Rattus norvegicus Dnajc16 (DnaJ homolog subfamily C member 16)

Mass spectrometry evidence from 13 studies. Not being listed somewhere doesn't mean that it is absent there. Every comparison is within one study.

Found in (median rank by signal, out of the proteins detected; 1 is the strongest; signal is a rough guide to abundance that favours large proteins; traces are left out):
- lateral septum [rank 1700 of 3800 (1 study)]
- frontal cortex [rank 3000 of 6700 (1 study)]
- heart [rank 3300 of 6700 (1 study)]
- hippocampus [rank 3700 of 8000 (3 studies, 3300 to 4200)]
- spinal cord [rank 3600 of 6600 (3 studies, 2700 to 4700)]
- neurointermediate lobe of pituitary [rank 4800 of 7800 (1 study)]

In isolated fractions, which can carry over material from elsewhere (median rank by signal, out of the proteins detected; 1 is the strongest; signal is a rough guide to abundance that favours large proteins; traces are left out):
- L6 myoblasts, membranes [rank 1800 of 6200 (1 study)]

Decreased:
- rat INS-1E insulinoma cells; thapsigargin 200 nM (16 h) vs untreated: 1.5-fold (n=2)
- rat INS-1E insulinoma cells; thapsigargin 200 nM (24 h) vs untreated: 1.5-fold (n=2)

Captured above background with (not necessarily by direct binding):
- RFP-Trap pull-downs from neonatal rat ventricular myocytes; PDE3A1-mCherry pull-down vs mCherry alone: quantified only in PDE3A1 bait (n=3)